EMI domain-containing protein 1 (Emid1), Mus musculus

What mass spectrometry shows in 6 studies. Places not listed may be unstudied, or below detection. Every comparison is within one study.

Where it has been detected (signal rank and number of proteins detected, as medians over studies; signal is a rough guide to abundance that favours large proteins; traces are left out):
  tendon: no. 620 of 2300 (1 study)
  kidney glomerulus: no. 5100 of 8800 (1 study)

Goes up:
  low-pain neuromas vs uninjured intact nerves — sciatic nerve tissue of adult mice — 1.7-fold (n=6)
  high-pain neuromas vs uninjured intact nerves — sciatic nerve tissue of adult mice — 1.7-fold (n=6)

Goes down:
  DSS colitis day 10 vs healthy — decellularized extracellular matrix of colon from mice — 2.2-fold (n=5)
  DSS colitis day 80 vs healthy — decellularized extracellular matrix of colon from mice — 2.4-fold (n=5)
  4 weeks vs 1 week of age — kidney of C57BL/6J mice — 1.9-fold (n=10)

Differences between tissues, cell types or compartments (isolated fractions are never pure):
  lung vs liver, ZT10 — Mus musculus nuclear extract — quantified only in Lung ZT10 (n=3)